== Gas2l3 GAS2-like protein 3, Mus musculus ==

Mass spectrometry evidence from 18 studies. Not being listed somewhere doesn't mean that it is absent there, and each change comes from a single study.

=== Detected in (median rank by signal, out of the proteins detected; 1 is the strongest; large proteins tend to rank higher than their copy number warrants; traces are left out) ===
- mast cells  no. 2300 of 6600 (1 study)
- sciatic nerve  no. 3000 of 6400 (5 studies, 2100 to 4600)
- MII oocytes  no. 3300 of 5200 (2 studies, 3100 to 3600)
- embryonic stem cells  no. 4000 of 6600 (2 studies, 2200 to 5700)
- IMG microglial cells  no. 4600 of 8300 (1 study)
- B16-F10 cells  no. 4800 of 7400 (1 study)
- ML-1 cells  no. 5000 of 7100 (1 study)

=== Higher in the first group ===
- primary CD4+ T cells from mice transduced with a Foxk1 vector vs primary CD4+ T cells from mice transduced with an empty vector | FOXK1 overexpression vs empty vector, non-stimulated | 1.7x (n=4)
- primary CD4+ T cells from mice transduced with a Foxk1 vector vs primary CD4+ T cells from mice transduced with an empty vector | FOXK1 overexpression vs empty vector, both activated with CD3/CD28 for 24 h | 1.9x (n=4)
- primary CD4+ T cells from mice transduced with a Foxk1 vector vs primary CD4+ T cells from mice transduced with an empty vector | FOXK1 overexpression vs empty vector, both activated with CD3/CD28 for 48 h | 2.3x (n=4)
- primary CD4+ T cells from mice transduced with an empty vector | CD3/CD28 activation for 24 h vs non-stimulated, empty vector | 1.6x (n=4)
- primary CD4+ T cells from mice transduced with an empty vector | CD3/CD28 activation for 48 h vs non-stimulated, empty vector | 1.6x (n=4)
- activated OT-1 CD8 T cells expanded in culture from mouse lymph nodes, fixed and sorted by cell cycle phase | G2 and M phase vs late G1 phase | 2.6x (n=3)
- chromatin purified by SPACE from 46C mouse embryonic stem cells | 2i + LIF medium vs serum + LIF medium | 2.4x (n=2)
- murine T cells | hypoxia vs normoxia, wild type | 1.9x (n=4)

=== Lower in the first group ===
- cultured early preimplantation embryos of mice | cycloheximide (12 h) vs untreated (12 h) | quantified only in Control 12 h (n=2)
- sciatic nerve of C57BL/6J mice | 14-week-old vs 4-week-old females | 1.6x (n=3)

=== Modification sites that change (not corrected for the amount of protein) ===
- S377 phosphorylation (Q3UWW6): quiescent primary lung fibroblasts from mice, grown to confluence in culture | 450 mOsm/l medium vs 350 mOsm/l control, both at 37 °C | 1.5x lower (n=2)